**Malate dehydrogenase (VIT_03s0088g01190), Vitis vinifera [A5BEJ8]**

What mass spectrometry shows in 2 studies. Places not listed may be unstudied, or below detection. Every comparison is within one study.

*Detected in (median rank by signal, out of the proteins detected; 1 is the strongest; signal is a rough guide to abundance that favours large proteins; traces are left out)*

leaf [#44 of 2900 (1 study)]
leaf (Vitis vinifera with Grapevine red blotch virus) [#57 of 3000 (1 study)]
young leaf [#62 of 2400 (1 study)]
young leaf (Vitis vinifera with Grapevine red blotch virus) [#69 of 2400 (1 study)]
leaf petiole (Vitis vinifera with Grapevine red blotch virus) [#910 of 4000 (1 study)]
leaf petiole [#1200 of 3900 (1 study)]

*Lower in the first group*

veraison vs pre-veraison, in berry mesocarp of Niagara Rosada grapevine: 4.6× (n=3)
post-veraison vs pre-veraison, in berry mesocarp of Niagara Rosada grapevine: quantified only in Pre-veraison (n=3)
post-veraison vs veraison, in berry mesocarp of Niagara Rosada grapevine: quantified only in Veraison (n=3)